Saccharomyces cerevisiae TAM41 (Phosphatidate cytidylyltransferase, mitochondrial)

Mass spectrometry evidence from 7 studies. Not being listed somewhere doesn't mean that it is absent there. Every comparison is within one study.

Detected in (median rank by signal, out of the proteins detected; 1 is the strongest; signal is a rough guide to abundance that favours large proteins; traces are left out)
cultured cells — rank 2200 of 3900 (4 studies, 2000 to 2500)

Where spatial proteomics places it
mitochondrion — yeast cells

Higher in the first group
37 °C vs 23 °C in wild type, in mitochondria isolated from Saccharomyces cerevisiae YPH499 cells: 2-fold (n=4)

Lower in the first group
nitrogen limitation (C/N 50) vs carbon limitation, in Saccharomyces cerevisiae chemostat cultures at dilution rate 0.2 per hour: 1.4-fold (n=2)

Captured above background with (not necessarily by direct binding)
DestniID-Odc1 proximity labeling vs empty-vector control, in streptavidin pull-downs of desthiobiotin-labeled proteins from Saccharomyces cerevisiae cells: 11-fold (n=3)